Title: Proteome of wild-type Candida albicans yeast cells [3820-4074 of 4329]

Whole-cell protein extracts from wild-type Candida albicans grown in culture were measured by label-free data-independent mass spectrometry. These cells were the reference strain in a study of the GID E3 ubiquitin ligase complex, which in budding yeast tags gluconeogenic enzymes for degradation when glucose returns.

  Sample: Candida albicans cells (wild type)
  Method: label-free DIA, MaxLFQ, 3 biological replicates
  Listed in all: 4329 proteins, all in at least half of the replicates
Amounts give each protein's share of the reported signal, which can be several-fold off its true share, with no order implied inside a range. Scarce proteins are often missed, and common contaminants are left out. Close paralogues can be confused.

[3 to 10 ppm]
ADK2 (GTP:AMP phosphotransferase, mitochondrial) [A0A1D8PQH7]; ALG1 (Chitobiosyldiphosphodolichol beta-mannosyltransferase) [Q59Q79]; APC1 (Anaphase promoting complex subunit 1) [A0A1D8PCA6]; ARO9 (Aromatic-amino-acid:2-oxoglutarate transaminase) [A0A1D8PMC5]; ATG4 (Cysteine protease ATG4) [Q59UG3]; AVT4 (Avt4p) [A0A1D8PF84]; AVT7 (Avt7p) [A0A1D8PGU1]; BUB2 (Oxidant-induced cell-cycle arrest protein 5) [A0A1D8PGP6]; CAALFM_C101840CA (Rho GDP-dissociation inhibitor) [Q59T92]; CAALFM_C102370CA (PH-like domain-containing protein) [A0A1D8PCR0]; CAALFM_C102950WA (Uncharacterized protein) [Q5AI67].
CAALFM_C103120WA (FAS1 domain-containing protein CaO19.3004) [Q5AI48]; CAALFM_C103260WA (SsDNA-dependent ATPase) [A0A1D8PCY7]; CAALFM_C103400WA (Arrestin C-terminal-like domain-containing protein) [A0A1D8PCZ8]; CAALFM_C104120CA (U2 snRNP complex subunit) [Q59VP9]; CAALFM_C104460CA (Uncharacterized protein) [Q59RC4]; CAALFM_C105380CA (DNA-binding protein) [A0A1D8PDJ8]; CAALFM_C105980WA (Phosphatidylinositol 4-kinase) [Q5AA37]; CAALFM_C106320WA (Uncharacterized protein) [A0A1D8PDU5]; CAALFM_C106920CA (Transmembrane protein 135 N-terminal domain-containing protein) [A0A1D8PDY5]; CAALFM_C106980CA (Major facilitator superfamily (MFS) profile domain-containing protein) [A0A1D8PDZ8]; CAALFM_C107050CA (DNA helicase) [Q5AAW1].
CAALFM_C108390CA (Uncharacterized protein) [A0A1D8PEB3]; CAALFM_C108800WA (SUN-like protein 1) [Q5APM8]; CAALFM_C108820CA (Peptidyl-tRNA hydrolase) [Q5APM6]; CAALFM_C108860CA (Phosphatidylinositol-3-phosphatase) [A0A1D8PEF4]; CAALFM_C109280WA (J domain-containing protein) [A0A1D8PEJ4]; CAALFM_C110750CA (H(+)-transporting V0 sector ATPase subunit e) [A0A1D8PEY4]; CAALFM_C111580WA (DOPA-dioxygenase) [Q59TT2]; CAALFM_C111730WA (Uncharacterized protein) [A0A1D8PF82]; CAALFM_C111890WA (Carboxymuconolactone decarboxylase-like domain-containing protein) [Q5A3J2]; CAALFM_C112710CA (Transcription elongation factor Eaf N-terminal domain-containing protein) [A0A1D8PFG3]; CAALFM_C112750CA (Pre-mRNA-processing factor 17) [A0A1D8PFH7].
CAALFM_C114250CA (Uncharacterized protein) [A0A1D8PFX9]; CAALFM_C200490WA (MHD domain-containing protein) [A0A1D8PG39]; CAALFM_C200620CA (Protein-lysine N-methyltransferase) [Q5AD01]; CAALFM_C200730CA (C2H2-type domain-containing protein) [A0A1D8PG77]; CAALFM_C200870WA (Uncharacterized protein) [Q5AD30]; CAALFM_C201510CA (tRNA(adenine(34)) deaminase) [A0A1D8PGE9]; CAALFM_C201680CA (FYVE-type domain-containing protein) [A0A1D8PGH2]; CAALFM_C202520WA (Uncharacterized protein) [A0A1D8PGM1]; CAALFM_C202630WA (Uncharacterized protein) [Q5ALI9]; CAALFM_C202700CA (Aminodeoxychorismate lyase) [Q5A0H4]; CAALFM_C203260WA (PITH domain-containing protein) [Q5AH92].
CAALFM_C203970WA (Uncharacterized protein) [A0A1D8PH07]; CAALFM_C204300CA (Uncharacterized protein) [A0A1D8PH47]; CAALFM_C204770WA (SWR1-complex protein 3 domain-containing protein) [Q59LK8]; CAALFM_C204780WA (Swc3 C-terminal domain-containing protein) [A0A1D8PH76]; CAALFM_C204990WA (Mitochondrial morphogenesis protein SLD7) [Q59ZI8]; CAALFM_C205380WA (Gag1-like clamp domain-containing protein) [A0A1D8PHD9]; CAALFM_C205510CA (Histone-binding protein RBBP4-like N-terminal domain-containing protein) [Q59ZD9]; CAALFM_C206630CA (Antitoxin) [A0A1D8PHQ3]; CAALFM_C207360WA (Trimethylguanosine synthase) [Q59U53]; CAALFM_C208380CA (Protein kinase activating protein) [A0A1D8PI44]; CAALFM_C208450WA (Uncharacterized protein) [A0A1D8PI53].
CAALFM_C208700CA (Stress response RCI peptide) [A0A1D8PI74]; CAALFM_C210060CA (Pantetheine-phosphate adenylyltransferase) [A0A1D8PII4]; CAALFM_C300310CA (SUMO-targeted ubiquitin ligase complex subunit) [Q5A7M8]; CAALFM_C300610WA (Golgi transport complex subunit) [Q5A7S0]; CAALFM_C301340WA (Mitochondrial thiamine pyrophosphate carrier 1) [Q5AJ75]; CAALFM_C301510WA (Phosphatidate phosphatase) [A0A1D8PJ98]; CAALFM_C301620WA (Oxo-4-hydroxy-4-carboxy-5-ureidoimidazoline decarboxylase domain-containing protein) [A0A1D8PJ87]; CAALFM_C302580CA (Biogenesis of lysosome-related organelles complex 1 subunit KXD1) [A0A1D8PJG8]; CAALFM_C302620CA (Mitochondrial pyruvate carrier) [A0A1D8PJH2]; CAALFM_C302910WA (Uncharacterized protein) [Q5AEH6]; CAALFM_C303440CA (Major facilitator superfamily (MFS) profile domain-containing protein) [A0A1D8PJQ4].
CAALFM_C303670WA (HDA1 complex subunit 2) [A0A1D8PJR4]; CAALFM_C304260WA (Metal homeostatis protein BSD2) [A0A1D8PJV5]; CAALFM_C304330CA (Uncharacterized protein) [A0A1D8PJW6]; CAALFM_C304510WA (DUF2423 domain-containing protein) [Q5ANJ6]; CAALFM_C304690CA (Uncharacterized protein) [Q5ANH4]; CAALFM_C305060WA (WW domain-containing protein) [Q5ANC7]; CAALFM_C305360CA (Lon protease homolog 2, peroxisomal) [Q59YV0]; CAALFM_C305540CA (RRM domain-containing protein) [A0A1D8PKA1]; CAALFM_C306290WA (YMC020W-like alpha/beta hydrolase domain-containing protein) [A0A1D8PKG8]; CAALFM_C306680CA (Uncharacterized protein) [A0A1D8PKI9]; CAALFM_C306810WA (Anaphase-promoting complex subunit 2) [Q5ADM0].
CAALFM_C307760CA (AB hydrolase-1 domain-containing protein) [Q5ADY2]; CAALFM_C401290WA (Uncharacterized protein) [A0A1D8PLA6]; CAALFM_C402040WA (Polyamine oxidase) [Q5AMQ8]; CAALFM_C402400CA (SUN domain-containing protein) [Q5AF43]; CAALFM_C402670WA (Beclin 1) [A0A1D8PLM0]; CAALFM_C402720CA (CWH43-like N-terminal domain-containing protein) [A0A1D8PLM4]; CAALFM_C403680CA (Uncharacterized protein) [A0A1D8PLW0]; CAALFM_C404140WA (Endonuclease/exonuclease/phosphatase domain-containing protein) [A0A1D8PM02]; CAALFM_C404300CA (Uncharacterized protein) [Q59P99]; CAALFM_C404560CA (Suppressor of lethality of KEX2 GAS1 double null mutant protein 1) [A0A1D8PM45]; CAALFM_C404660CA (Ubiquitin carboxyl-terminal hydrolase) [Q5A675].
CAALFM_C405590WA (Fmp27p) [A0A1D8PMC0]; CAALFM_C405970WA (BTB domain-containing protein) [A0A1D8PMG6]; CAALFM_C406650WA (Sorting nexin 1) [Q5A1F2]; CAALFM_C406690CA (Proteasome maturation factor UMP1) [A0A1D8PMM0]; CAALFM_C407200CA (Lipid phosphatase) [A0A1D8PMT0]; CAALFM_C407210WA (Something about silencing protein 4 domain-containing protein) [A0A1D8PMS3]; CAALFM_C500140CA (Uncharacterized protein) [A0A1D8PMU1]; CAALFM_C500250CA (SRR1-like domain-containing protein) [Q5A4X6]; CAALFM_C500850CA (IMS import disulfide relay-system CHCH-CHCH-like Cx9C domain-containing protein) [Q5A1L3]; CAALFM_C501530CA (Uncharacterized protein) [A0A1D8PN73]; CAALFM_C502560CA (Protein kinase domain-containing protein) [Q5AGB0].
CAALFM_C503710CA (Phytanoyl-CoA dioxygenase) [Q59N64]; CAALFM_C504120CA (Inositol oxygenase) [A0A1D8PNV3]; CAALFM_C600120WA (Uncharacterized protein) [A0A1D8PP97]; CAALFM_C600690WA (Uncharacterized protein) [A0A1D8PPG1]; CAALFM_C600770CA (Uncharacterized protein) [A0A1D8PPF7]; CAALFM_C600800CA (Uncharacterized protein) [A0A1D8PPG3]; CAALFM_C602300CA (Uncharacterized protein) [A0A1D8PPV4]; CAALFM_C602540CA (Uncharacterized protein) [A0A1D8PPX5]; CAALFM_C602640CA (Golgi apparatus membrane protein TVP38) [A0A1D8PPZ5]; CAALFM_C602970CA (Peroxisomal membrane protein PEX25) [A0A1D8PQ11]; CAALFM_C602990WA (Uncharacterized protein) [A0A1D8PQ16].
CAALFM_C603000CA (Uncharacterized protein) [A0A1D8PQ24]; CAALFM_C604240WA (DNA/RNA-binding protein Alba-like domain-containing protein) [A0A1D8PQD1]; CAALFM_C700010CA (Uncharacterized protein) [A0A1D8PQG9]; CAALFM_C700420CA (Uncharacterized protein) [A0A1D8PQL7]; CAALFM_C701150WA (Extradiol ring-cleavage dioxygenase class III enzyme subunit B domain-containing protein) [A0A1D8PQS1]; CAALFM_C701280CA (Dihydrofolate synthetase) [A0A1D8PQV5]; CAALFM_C701400CA (Myb-like domain-containing protein) [A0A1D8PQT8]; CAALFM_C703650WA (Histidinol-phosphatase) [Q59R21]; CAALFM_CR01320CA (STAS domain-containing protein) [A0A1D8PRZ2]; CAALFM_CR02670CA (Uncharacterized protein) [Q5A217]; CAALFM_CR03250CA (Uncharacterized protein) [Q59UG6].
CAALFM_CR03260WA (DUF833-domain-containing protein) [A0A1D8PSD7]; CAALFM_CR03330WA (TRIP4/RQT4 C2HC5-type zinc finger domain-containing protein) [A0A1D8PSF1]; CAALFM_CR03410WA (Uncharacterized protein) [Q59UI3]; CAALFM_CR03540WA (Lipid droplet-associated hydrolase) [A0A1D8PSH8]; CAALFM_CR05210WA (Uncharacterized protein) [A0A1D8PT10]; CAALFM_CR05700CA (Protein YIF1) [Q59PS2]; CAALFM_CR06010WA (Uncharacterized protein) [A0A1D8PT44]; CAALFM_CR06780WA (Transcriptional regulatory protein SDS3) [A0A1D8PTA8]; CAALFM_CR07120CA (MARVEL domain-containing protein) [A0A1D8PTE7]; CAALFM_CR08190WA (Uncharacterized protein) [Q5A385]; CAALFM_CR08200CA (ATP-binding cassette bilirubin transporter) [A0A1D8PTN6].
CAALFM_CR08420WA (Uncharacterized protein) [Q5A355]; CAALFM_CR08670CA (3,2-trans-enoyl-CoA isomerase) [Q5A320]; CAALFM_CR09190CA (Phytanoyl-CoA dioxygenase domain-containing protein 1) [A0A1D8PTW1]; CAS5 (Cell wall integrity transcriptional regulator CAS5) [Q5AMH6]; CDC15 (Serine/threonine protein kinase) [A0A1D8PHB0]; CDH1 (Cdh1p) [Q5ACY4]; CLB2 (G2/mitotic-specific cyclin CLB2) [Q5ALY0]; CLB4 (G2/mitotic-specific cyclin-4) [Q5A0A9]; COE1 (Uncharacterized protein) [A0A1D8PIK8]; CRK1 (Serine/threonine-protein kinase BUR1) [Q9Y7W4]; DAM1 (DASH complex subunit DAM1) [Q5APC8].
DLD2 (D-lactate dehydrogenase (cytochrome)) [Q5ADT6]; DOA4 (Ubiquitin carboxyl-terminal hydrolase) [A0A1D8PFU3]; EAF3 (Chromatin modification-related protein EAF3) [Q59K07]; ECM3 (ATPase) [A0A1D8PGN3]; EIP1 (Uncharacterized protein) [Q5A4Z1]; FCR3 (Fcr3p) [A0A1D8PN91]; FCY23 (Vitamin B6 transporter TPN1) [Q59LX0]; FGR51 (Fgr51p) [A0A1D8PH87]; GID8 [C4_04750W_A]; GIG1 (N-acetylglucosamine-induced protein 1) [Q59VM7]; GIT3 (Major glycerophosphoinositol permease GIT3) [Q5A1L6].
GLN3 (Nitrogen-responsive transcriptional regulator) [A0A1D8PNX9]; GPC1 (Glycerophosphocholine acyltransferase 1) [A0A1D8PEV8]; GPI13 (GPI ethanolamine phosphate transferase 3, catalytic subunit) [A0A1D8PGZ7]; HUT1 (UDP-galactose transporter homolog 1) [Q5ADN8]; KAR9 (Kar9p) [Q5AKW6]; KEX2 (Kexin) [A0A1D8PEG3]; KIP2 (Kinesin-like protein) [A0A1D8PIP2]; KIS2 (Kis2p) [Q5AKY0]; KSR1 (3-ketodihydrosphingosine reductase TSC10) [Q59RQ2]; MIF2 (CENP-C homolog) [A0A1D8PPZ7]; MNN15 (Putative alpha-1,3-mannosyltransferase MNN15) [Q59VL7].
MODF (Modfp) [Q5AKU8]; MRR2 (multidrug resistance regulator 2) [Q59MJ1]; OMA1 (Mitochondrial metalloendopeptidase OMA1) [Q5A663]; OYE2 (Probable NADPH dehydrogenase) [A0A1D8PPM0]; PAN3 (PAN2-PAN3 deadenylation complex subunit PAN3) [Q5AK10]; PDC2 (Pdc2p) [A0A1D8PER5]; PEX13 (Peroxisomal membrane protein PEX13) [A0A1D8PTW0]; PHO100 (Pho100p) [Q59WE5]; PHO112 (Phytase PHO112) [A0A1D8PS71]; PMS1 (ATP-binding mismatch repair protein) [A0A1D8PII6]; PPE1 (Protein phosphatase methylesterase 1) [Q5ALW7].
PPG1 (Serine/threonine-protein phosphatase PP2A-like PPG1) [Q5A6B6]; PSY4 (Uncharacterized protein) [Q5AK01]; RCH1 (Solute carrier RCH1) [Q59UQ7]; RCY1 (Rcy1p) [A0A1D8PNB6]; RFX2 (RFX-like DNA-binding protein RFX2) [Q5AMQ6]; RHO2 (Rho family GTPase) [A0A1D8PHZ5]; RIC1 (Ric1p) [A0A1D8PCB4]; RMD5(GID2) [C1_04560W_A]; SAL6 (Serine/threonine-protein phosphatase) [A0A1D8PQA0]; SCM3 (Uncharacterized protein) [Q5AJC3]; SHE9 (Sensitive to high expression protein 9 homolog, mitochondrial) [Q5A0L7].
SHO1 (High osmolarity signaling protein SHO1) [Q5AQ36]; SIP5 (Protein SIP5) [Q5AA26]; SLN1 (Histidine protein kinase SLN1) [Q5A872]; SLY41 (Sly41p) [A0A1D8PPF3]; SMF12 (Divalent metal ion transporter) [A0A1D8PHV2]; SMF13 (Divalent metal ion transporter) [A0A1D8PFT1]; SNF6 (Uncharacterized protein) [A0A1D8PH05]; SNM1 (Snm1p) [A0A1D8PN53]; SOH1 (Mediator of RNA polymerase II transcription subunit 31) [Q59P87]; SOK1 (Sok1p) [A0A1D8PT45]; SPP1 (Spp1p) [Q5AI35].
SSN8 (RNA polymerase II holoenzyme cyclin-like subunit) [Q5A4H9]; STE11 (mitogen-activated protein kinase kinase kinase) [A0A1D8PGY4]; SUR2 (Sphingosine hydroxylase) [Q5A0J3]; SYM1 (Protein SYM1) [Q59Q43]; TAP42 (Type 2A phosphatase-associated protein 42) [A0A1D8PLD8]; TEL1 (Serine/threonine-protein kinase TEL1) [Q5ABX0]; TPO4 (Tpo4p) [A0A1D8PSL9]; TUS1 (Rho family guanine nucleotide exchange factor) [A0A1D8PDA9]; VAC7 (Vac7p) [Q59PA6]; VPS33 (Tethering complex ATP-binding subunit) [Q59MF4]; VPS34 (Phosphatidylinositol 3-kinase VPS34) [A0A1D8PDV7].
XOG1 (Glucan 1,3-beta-glucosidase) [P29717]; YTA6 (AAA family ATPase) [A0A1D8PU31]; ZCF15 [Q5AF55]; ZMS1 (C2H2-type domain-containing protein) [Q5AKV1].

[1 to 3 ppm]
ARG81 (Arg81p) [A0A1D8PEG7]; BCR1 (Biofilm and cell wall regulator 1) [Q59U10]; BFA1 (Bfa1p) [A0A1D8PC67]; CAALFM_C103050WA (Protein HID1) [A0A1D8PCY2]; CAALFM_C105950CA (Uncharacterized protein) [A0A1D8PDN8]; CAALFM_C107810CA (CENP-T/Histone H4 histone fold domain-containing protein) [Q5A7B0]; CAALFM_C108760WA (Uncharacterized protein) [A0A1D8PEE8]; CAALFM_C205570CA (Enoyl reductase (ER) domain-containing protein) [Q59T48]; CAALFM_C208540CA (Zinc finger PHD-type domain-containing protein) [A0A1D8PIA8]; CAALFM_C307450CA (Endodeoxyribonuclease) [Q5ADU7]; CAALFM_C400260WA (Histone demethylase) [A0A1D8PL24]; CAALFM_C502350CA (Smr domain-containing protein) [A0A1D8PNE2]; CAALFM_C505360CA (Hydrolase) [Q5AJY9]; CAALFM_C702170CA (Transcription factor Iwr1 domain-containing protein) [Q5AH41]; CAALFM_C703210WA (Uncharacterized protein) [A0A1D8PRA4]; CAALFM_CR01020CA (Uncharacterized protein) [Q5A875]; CAALFM_CR01600CA (Uncharacterized protein) [A0A1D8PS06]; CAALFM_CR02500WA (Uncharacterized protein) [Q59LT6]; CAALFM_CR04370WA (Uncharacterized protein) [Q5A6M7]; CAALFM_CR04410WA (Uncharacterized protein) [A0A1D8PSR5]; CCH1 (Calcium-channel protein CCH1) [Q5A936]; CUP9 (Cup9p) [Q5AH24]; EAF6 (Chromatin modification-related protein EAF6) [Q59QC2]; FMP45 (Fmp45p) [A0A1D8PR25]; GLE1 (mRNA export factor GLE1) [Q5A2J1]; HAP42 (Hap42p) [A0A1D8PGE6].
MEP1 (Ammonium transporter) [A0A1D8PJF2]; MNN42 [Q5AHE5]; NIP100 (Nip100p) [A0A1D8PSM7]; OPI1 (Transcriptional regulator) [A0A1D8PGK8]; PIF1 (ATP-dependent DNA helicase PIF1) [Q59RQ0]; PRN1 (Prn1p) [A0A1D8PDN9]; PRP45 (Pre-mRNA-processing protein 45) [Q5AC37]; PSF3 (DNA replication complex GINS protein PSF3) [Q5AFK3]; RCA1 (Rca1p) [Q5AB69]; REX4 (RNA exonuclease 4) [Q5A3Q0]; RGT1 (Rgt1p) [A0A1D8PLL4]; SIZ1 (SUMO ligase) [A0A1D8PCK0]; SLU7 (Pre-mRNA-splicing factor SLU7) [Q5ADL4]; SOD5 (Cell surface Cu-only superoxide dismutase 5) [Q5AD07]; VID24 [C3_06560W_A]; ZCF11 [A0A1D8PSC7].